Title: N-alpha-acetyltransferase 50 (NAA50) in Homo sapiens [Q9GZZ1] (entries 1 to 283 of 850)

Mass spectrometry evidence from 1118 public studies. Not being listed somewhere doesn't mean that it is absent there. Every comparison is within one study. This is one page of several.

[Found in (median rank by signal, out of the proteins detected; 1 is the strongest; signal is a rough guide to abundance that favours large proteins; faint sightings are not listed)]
  SNU-C5 cells (Homo sapiens with Escherichia coli): #530 of 9100 (1 study)
  SNU-C5 cells: #520 of 8000 (1 study)
  telencephalic organoids: #500 of 5900 (1 study)
  293T cells (Homo sapiens with Severe acute respiratory syndrome coronavirus 2): #630 of 7600 (1 study)
  1321N1 cells: #790 of 11000 (1 study)
  OCI cells: #440 of 2900 (1 study)
  lymphoma cell lines: #780 of 9100 (1 study)
  MD55A3 cells: #720 of 7700 (1 study)
  MEL202 R625G-DEG cells: #740 of 7900 (1 study)
  mesangial cells: #690 of 6800 (1 study)
  MFM223 and MDA-MB-231 cells: #720 of 6900 (1 study)
  HMy2.C1R cells: #780 of 7700 (1 study)
  differentiated neural progenitor cells: #690 of 5900 (1 study)
  trophectoderm-like cells: #840 of 8600 (1 study)
  PANC-1 and stellate cell co-culture: #450 of 2200 (1 study)
  KM12SM cells: #780 of 6700 (1 study)
  OV81.2 cells: #810 of 7200 (1 study)
  T-ALL cells: #830 of 7500 (1 study)
  Ramos cells: #650 of 4500 (5 studies, 460 to 920)
  Flp-In 293 cells: #850 of 7700 (1 study)
  giant cell tumor of bone cells: #820 of 7000 (1 study)
  cancer cell lines: #820 of 6900 (2 studies, 350 to 1300)
  HCC1937 cells: #640 of 4100 (1 study)
  femoral artery: #610 of 3600 (1 study)
  stem cell-derived cerebral organoids: #760 of 5600 (1 study)
  neural stem cells: #940 of 8400 (2 studies, 680 to 1200)
  neuroblastoma cells: #640 of 3800 (1 study)
  JeKo-1 cells: #780 of 5500 (1 study)
  HEK293 Flp-In cells: #970 of 8400 (1 study)
  MDA-MB-231-LM2 cells: #790 of 5600 (1 study)
  293T cells: #780 of 5400 (2 studies, 650 to 910)
  SU-DIPGXIII cells: #550 of 2600 (1 study)
  RKO cells: #780 of 5200 (9 studies, middle half 740 to 1400)
  HAP1 cells: #910 of 7000 (12 studies, middle half 670 to 1600)
  BLM cells: #960 of 7700 (1 study)
  AC16 cells (Homo sapiens with Severe acute respiratory syndrome coronavirus 2): #720 of 4400 (1 study)
  SW480 cells: #900 of 6700 (8 studies, middle half 770 to 1300)
  SW1990 cells: #940 of 7000 (1 study)
  SK-MEL-147 cells: #1000 of 8000 (1 study)
  JSQ-3 cells: #650 of 3300 (1 study)
  T-REx-293 cells: #960 of 7100 (2 studies, 860 to 1100)
  Panc 10.05 cells: #860 of 5500 (1 study)
  MDA-MB-415 cells: #740 of 4000 (1 study)
  ChiPS4 cells: #740 of 3900 (1 study)
  KM12C cells: #980 of 6800 (1 study)
  HK-2 cells (Homo sapiens with Severe acute respiratory syndrome coronavirus 2): #790 of 4300 (1 study)
  SiHa cells (Homo sapiens with Human papillomavirus type 16): #760 of 3900 (1 study)
  EBC-1 cells: #1000 of 7100 (1 study)
  neural progenitor cells: #980 of 6500 (4 studies, 600 to 1100)
  A431 cells: #960 of 6200 (4 studies, 840 to 1900)
  skin organoid epidermis: #1000 of 7100 (1 study)
  NCI-H292 cells: #950 of 6000 (1 study)
  hESC-derived organoids: #1000 of 7200 (1 study)
  HLE-B3 cells: #860 of 4600 (1 study)
  K562 cells: #980 of 5900 (23 studies, middle half 880 to 1500)
  MO3.13 cells: #720 of 3200 (1 study)
  HT-29 cells: #1100 of 7100 (6 studies, 840 to 1400)
  HT-1080 cells: #920 of 5000 (5 studies, 620 to 1100)
  osteosarcoma cells: #1100 of 7100 (1 study)
  HCT116 cells: #950 of 5300 (33 studies, middle half 780 to 1200)
  Hep3B2.1-7 cells: #1100 of 6600 (1 study)
  SW620 cells: #1100 of 6700 (4 studies, 920 to 1400)
  AML cells: #1000 of 5800 (4 studies, 700 to 2700)
  A549 cells (Homo sapiens with Simian adenovirus Y25 with Severe acute respiratory syndrome coronavirus 2): #1100 of 6400 (1 study)
  BEAS-2B cells: #960 of 5200 (2 studies, 800 to 1100)
  SNU-423 cells: #1100 of 6600 (1 study)
  induced pluripotent stem cells: #1100 of 7000 (20 studies, middle half 960 to 1300)
  LM2 cells: #1200 of 7400 (1 study)
  RERF-LC-KJ cells: #770 of 3300 (1 study)
  OECM-1 cells: #1100 of 6700 (1 study)
  BT-474 cells: #1000 of 5800 (4 studies, 890 to 1200)
  Huh1 cells: #1000 of 5900 (2 studies, 850 to 1300)
  LX-2 cells: #1200 of 7300 (2 studies, 850 to 1500)
  143B cells: #930 of 4500 (1 study)
  head and neck squamous cell carcinoma tumor: #1300 of 9200 (1 study)
  MAST109 cells: #1300 of 8700 (1 study)
  A1847 cells: #910 of 4400 (1 study)
  MV4-11 cells: #1100 of 6300 (6 studies, 460 to 2500)
  mammary epithelial and breast cancer cell lines: #910 of 4300 (1 study)
  Mast97 cells: #1300 of 8700 (1 study)
  SK-MEL-2 cells: #1100 of 6600 (1 study)
  MRC-5 cells (Homo sapiens with Simian adenovirus Y25 with Severe acute respiratory syndrome coronavirus 2): #1100 of 5900 (1 study)
  OE19 cells: #800 of 3200 (1 study)
  T2 cells: #960 of 4700 (1 study)
  NT2 cells: #1100 of 6100 (2 studies, 830 to 1400)
  LP-1 cells: #1300 of 8100 (1 study)
  HEK293 cells: #1100 of 5700 (50 studies, middle half 840 to 1400)
  OCI-AML2 cells: #1000 of 5200 (2 studies, 600 to 1400)
  embryonic stem cells: #1200 of 7100 (6 studies, 310 to 2000)
  HMEC-1 cells: #820 of 3300 (1 study)
  N/TERT keratinocytes: #970 of 4700 (1 study)
  NIH:OVCAR-3 cells: #1000 of 4900 (1 study)
  CD34+ hematopoietic stem/progenitor cells: #1200 of 7000 (1 study)
  cholangiocytes: #1200 of 7500 (1 study)
  glioma stem cells: #1200 of 7000 (3 studies, 1200 to 1700)
  HK-2 cells: #970 of 4600 (2 studies, 570 to 1400)
  OPM-2 cells: #1300 of 8100 (1 study)
  PSN1 cells: #1400 of 8900 (1 study)
  RS4;11 cells: #1100 of 5800 (1 study)
  cervical squamous cell carcinoma cells: #1200 of 6300 (1 study)
  Ewing sarcoma cells: #1200 of 7300 (1 study)
  SKOV3-IP1 cells: #1200 of 6300 (1 study)
  SK-N-BE(2) cells: #1200 of 6600 (2 studies, 660 to 1700)
  Huh7 cells (Homo sapiens with Severe acute respiratory syndrome coronavirus 2): #1100 of 5900 (2 studies, 960 to 1300)
  mobilized peripheral blood CD34+ cells: #1300 of 8300 (1 study)
  pancreatic stellate cells: #750 of 2600 (2 studies, 600 to 910)
  U937 cells: #1100 of 5400 (6 studies, 510 to 1300)
  hTERT RPE-1 cells: #1200 of 7100 (3 studies, 980 to 1300)
  MCF7 and T47D cells: #1300 of 7400 (1 study)
  KM12L4a cells: #1100 of 5600 (1 study)
  SUM159PT cells: #1100 of 5600 (5 studies, 620 to 3400)
  iPSC-derived astrocytes (Homo sapiens with JC polyomavirus): #1300 of 7600 (1 study)
  RT-112 cells: #750 of 2600 (2 studies, 170 to 1300)
  Jurkat cells: #1100 of 5900 (18 studies, middle half 630 to 1700)
  SCC61 cells: #860 of 3300 (1 study)
  HEK293T cells (Homo sapiens with Severe acute respiratory syndrome coronavirus 2): #1100 of 5200 (1 study)
  double-positive cells: #1100 of 5800 (1 study)
  1BR3-hTERT cells: #1300 of 7400 (1 study)
  Huh7 cells: #1300 of 7300 (10 studies, middle half 1100 to 1600)
  A549-hACE2 cells (Homo sapiens with Severe acute respiratory syndrome coronavirus 2): #1200 of 6700 (1 study)
  luminal progenitor cells: #1200 of 5800 (1 study)
  H4 neuroglioma cells: #900 of 3500 (1 study)
  PLB-985 cells: #1200 of 5900 (1 study)
  UT-7 cells: #1200 of 5900 (1 study)
  A549-hACE2 cells: #1300 of 6700 (1 study)
  U-87 MG cells: #1400 of 7900 (2 studies, 1100 to 1600)
  A2780 cells: #1200 of 6100 (4 studies, 790 to 1400)
  KMS-34 cells: #1100 of 4700 (1 study)
  Mono-Mac-6 cells: #1200 of 6000 (1 study)
  SKM-1 cells: #1200 of 6000 (1 study)
  leukemic stem/progenitor cells: #1400 of 7800 (1 study)
  low-grade serous ovarian carcinoma cell lines: #1200 of 5500 (1 study)
  MM6 cells: #1200 of 5900 (1 study)
  HEK293T cells: #1100 of 5100 (48 studies, middle half 880 to 1300)
  QBI-293 cells: #1300 of 7000 (1 study)
  ES-2 cells: #1100 of 4800 (1 study)
  prostate cancer cells: #1300 of 7100 (3 studies, 780 to 3800)
  SK-N-SH cells (Homo sapiens with Severe acute respiratory syndrome coronavirus 2): #1100 of 4600 (1 study)
  A549 cells (Homo sapiens with Severe acute respiratory syndrome coronavirus 2): #1000 of 4100 (4 studies, 740 to 1200)
  HEL cells: #1200 of 5500 (1 study)
  SK-N-BE(2)-C cells: #1100 of 4700 (1 study)
  AC16 cells: #1300 of 6500 (2 studies, 1200 to 1400)
  NT2-D1 cells: #1100 of 4800 (1 study)
  PL-21 cells: #1200 of 5700 (1 study)
  tumor pericytes: #1200 of 5600 (1 study)
  NB1 cells: #1500 of 8300 (2 studies, 1100 to 1800)
  MEG-01 cells: #1400 of 7300 (2 studies)
  MRC-5 cells: #1100 of 4700 (2 studies)
  A549 cells (Homo sapiens with Influenza A virus): #1500 of 8600 (3 studies, 1100 to 3400)
  A549 cells: #1300 of 6300 (27 studies, middle half 1100 to 1700)
  KCNR cells: #1500 of 8700 (1 study)
  DU145 cells: #1300 of 6200 (2 studies, 1100 to 1400)
  Panc-1 cells: #1200 of 5600 (8 studies, middle half 1100 to 1300)
  Huh7 cells (Homo sapiens with MERS coronavirus): #1400 of 6900 (1 study)
  microglia: #1400 of 7200 (1 study)
  cultured cancer cells: #1500 of 8300 (1 study)
  A375 cells: #1200 of 5800 (15 studies, middle half 1100 to 1400)
  bronchial epithelial cells (Homo sapiens with Severe acute respiratory syndrome coronavirus 2): #1200 of 5400 (1 study)
  LS174T cells: #1100 of 4700 (2 studies, 1100 to 1200)
  PC-3 and PC-3M cells: #850 of 2600 (1 study)
  colorectal cancer organoids: #1300 of 6200 (3 studies, 1100 to 1800)
  HPDE cells: #840 of 2500 (1 study)
  A673 cells: #1300 of 5900 (2 studies, 1200 to 1300)
  OVCAR-8 cells: #1300 of 6000 (3 studies, 1300 to 1600)
  HFF-1 cells: #1200 of 4700 (4 studies, 740 to 1500)
  A431/CCKBR cells: #1000 of 3500 (1 study)
  neurons: #1300 of 5800 (1 study)
  PNT1A cells: #1200 of 5300 (1 study)
  MOLT-4 cells: #1300 of 5600 (2 studies, 690 to 1800)
  THP-1 cells (Homo sapiens with Semliki Forest virus): #1200 of 4900 (1 study)
  TIG-3 cells: #1400 of 6700 (1 study)
  THP-1 cells: #1300 of 5500 (14 studies, middle half 1100 to 1500)
  SQ20B cells: #970 of 3200 (1 study)
  LUHMES cells: #1200 of 4700 (2 studies, 1000 to 1300)
  iPSC-derived cardiomyocyte differentiation culture: #1100 of 4400 (1 study)
  Merkel cell carcinoma xenograft tumor (Homo sapiens with Mus musculus): #1800 of 11000 (1 study)
  fibroblasts (Homo sapiens with human cytomegalovirus): #1400 of 6600 (1 study)
  HEL92.1.7 cells: #1300 of 5800 (1 study)
  U1 cells (Homo sapiens with Human immunodeficiency virus 1): #1400 of 6400 (1 study)
  CCRF-CEM cells: #1000 of 3600 (1 study)
  embryoid bodies: #1500 of 7200 (1 study)
  NLF cells: #1000 of 3600 (1 study)
  KG-1 cells: #1300 of 6000 (1 study)
  RPE1 cells: #960 of 3000 (5 studies, 780 to 1200)
  MOLM-13 cells: #1300 of 5800 (3 studies, 1300 to 1500)
  HUVEC: #1400 of 6300 (6 studies, 750 to 2400)
  hematopoietic stem cells: #1000 of 3500 (1 study)
  EOL-1 cells: #1300 of 5900 (1 study)
  EA.hy926 cells: #1500 of 7900 (2 studies, 1500 to 1600)
  colon cancer cells: #1400 of 6100 (1 study)
  mesenchymal stem cells: #1400 of 6300 (3 studies, 1400 to 1700)
  SET-2 cells: #1300 of 5900 (1 study)
  SH-SY5Y cells: #1500 of 7300 (14 studies, middle half 1300 to 1800)
  RCC4 cells: #1400 of 6300 (1 study)
  MIA PaCa-2 cells: #1300 of 5200 (11 studies, middle half 970 to 1500)
  MDA-MB-436 cells: #710 of 1600 (1 study)
  coronary artery endothelial cells: #1200 of 4700 (3 studies, 1200 to 1600)
  HUVEC-CS cells: #1400 of 5900 (1 study)
  RPMI-8226 cells: #1400 of 6200 (2 studies, 1100 to 1700)
  NCI-H1650 cells: #1000 of 3300 (1 study)
  MDA-MB-468 cells: #1300 of 5600 (5 studies, 920 to 1800)
  SeAx cells: #1000 of 3500 (1 study)
  bronchial epithelial cells (Homo sapiens with Severe acute respiratory syndrome-related coronavirus): #1300 of 5400 (1 study)
  SD-1 cells: #1300 of 5700 (1 study)
  RD cells (Homo sapiens with Enterovirus A71): #910 of 2600 (1 study)
  keratinocytes: #1100 of 4100 (6 studies, 780 to 2100)
  OVCAR-3 cells: #1700 of 8700 (2 studies, 1100 to 2300)
  bone marrow mesenchymal stem cells: #1100 of 4000 (3 studies, 820 to 1500)
  NALM-6 cells: #1600 of 8100 (1 study)
  C-33 A cells: #670 of 1400 (1 study)
  HCT-15 cells: #1400 of 5900 (2 studies, 910 to 1900)
  AsPC-1 cells: #1300 of 5300 (2 studies, 1200 to 1500)
  A549-ACE2 cells (Homo sapiens with Severe acute respiratory syndrome-related coronavirus): #1400 of 5700 (1 study)
  PC-3 cells: #1400 of 5800 (10 studies, middle half 1300 to 1600)
  A375R cells: #1400 of 5600 (1 study)
  Flp-In T-REx 293 cells: #1700 of 8300 (1 study)
  BT-20 cells: #1400 of 6000 (2 studies, 820 to 2000)
  KG-1a cells: #1400 of 6000 (1 study)
  A549 cells (Homo sapiens with Influenza B virus): #1300 of 5300 (1 study)
  UM-UC-3 cells: #1200 of 4100 (2 studies)
  CHLA-266 cells: #960 of 2700 (1 study)
  endothelial cells: #1200 of 4300 (1 study)
  Ewing sarcoma xenograft tumors (Homo sapiens with Mus musculus): #1400 of 5600 (1 study)
  trophoblast stem cells: #1300 of 5200 (2 studies, 1200 to 1400)
  GP2d cells: #1500 of 6200 (1 study)
  pluripotent stem cells: #1400 of 5600 (1 study)
  naive pluripotent stem cells: #1200 of 4300 (1 study)
  Kasumi-1 cells: #1200 of 4500 (3 studies, 680 to 1400)
  PEER cells: #1100 of 3400 (1 study)
  WM-266-4 cells: #920 of 2500 (1 study)
  MDA-MB-231 cells: #1300 of 4700 (34 studies, middle half 980 to 1600)
  A549-ACE2 cells: #1400 of 5700 (3 studies, 950 to 1900)
  HaCaT cells: #1300 of 4900 (6 studies, 1200 to 1900)
  DLD-1 cells: #1200 of 4200 (8 studies, middle half 1100 to 1600)
  SK-BR-3 cells: #1400 of 5600 (3 studies, 1100 to 3300)
  cerebral organoids: #1500 of 6100 (7 studies, 850 to 3300)
  SW48 cells: #1100 of 3400 (1 study)
  cancer-associated fibroblasts: #1500 of 6700 (2 studies, 1500 to 1600)
  K029A cells: #1500 of 6600 (1 study)
  HD-MB03 cells: #1300 of 4300 (2 studies, 840 to 1700)
  cultured breast cell line: #1600 of 6900 (1 study)
  NCI-H1975 cells: #1400 of 5500 (2 studies, 1100 to 1800)
  HL-60 cells: #1300 of 4600 (6 studies, 570 to 1600)
  SK-N-BE(2) cells (Homo sapiens with Human alphaherpesvirus 3): #1400 of 5600 (1 study)
  OKF6/TERT1 cells: #1200 of 4100 (1 study)
  HFF-1 cells (Homo sapiens with Monkeypox virus): #1100 of 3000 (1 study)
  BE(2)-C cells: #1400 of 5400 (2 studies)
  SIG-M5 cells: #1500 of 5800 (1 study)
  iPSC-derived neuronal cells: #1700 of 7600 (1 study)
  ME-1 cells: #1500 of 5800 (1 study)
  P12-ICHIKAWA cells: #1100 of 3300 (1 study)
  LS180 cells: #2000 of 11000 (1 study)
  HBEC3-KT cells: #1300 of 4600 (1 study)
  OCI-AML5 cells: #1500 of 5900 (1 study)
  MelJuSo cells: #1400 of 5000 (2 studies, 1100 to 1600)
  Hs 578T cells: #1500 of 5600 (2 studies, 1400 to 1500)
  ECRF24 cells: #1100 of 3300 (1 study)
  ALL-SIL cells: #1100 of 3300 (1 study)
  fibroblasts (Homo sapiens with Human betaherpesvirus 5): #1600 of 6900 (1 study)
  LNCaP-abl cells: #860 of 1900 (1 study)
  LPS141 cells: #1600 of 6600 (1 study)
  imBMEP-A cells: #1200 of 3500 (1 study)
  A549-ACE2 cells (Homo sapiens with Severe acute respiratory syndrome coronavirus 2): #1500 of 5700 (3 studies, 960 to 1800)
  HPNE cells: #1400 of 4900 (1 study)
  RPTEC/TERT1 cells: #1200 of 3300 (2 studies, 1100 to 1200)
  HCCLM3 cells: #1500 of 5800 (1 study)
  LS1034 cells: #1800 of 7900 (1 study)
  22Rv1 cells: #1400 of 5100 (9 studies, middle half 1100 to 1800)
  RC-K8 cells: #1800 of 7800 (1 study)
  Huh7 cells (Homo sapiens with SARS coronavirus): #1600 of 6500 (1 study)
  ABC-1 cells: #1200 of 3300 (1 study)
  OCI-AML3 cells: #1300 of 4300 (3 studies, 1200 to 1600)
  T47D cells: #1400 of 4800 (7 studies, 730 to 2100)
  MOLT-16 cells: #1200 of 3400 (1 study)
  HPB-ALL cells: #1200 of 3200 (1 study)
  LM3 cells: #1500 of 5300 (1 study)
  osteoblasts: #1700 of 7100 (1 study)
  T24 cells: #1300 of 4400 (4 studies, 330 to 2100)
  H9 embryonic stem cells: #1400 of 4600 (1 study)
  HFFF-TERT fibroblasts (Homo sapiens with Vaccinia virus): #1700 of 6900 (2 studies, 760 to 2700)
  dermal microvascular endothelial cells: #1700 of 6700 (2 studies, 1200 to 2100)
  bladder cancer cell lines: #1400 of 4900 (1 study)
  Ishikawa cells: #1500 of 5400 (2 studies, 1300 to 1800)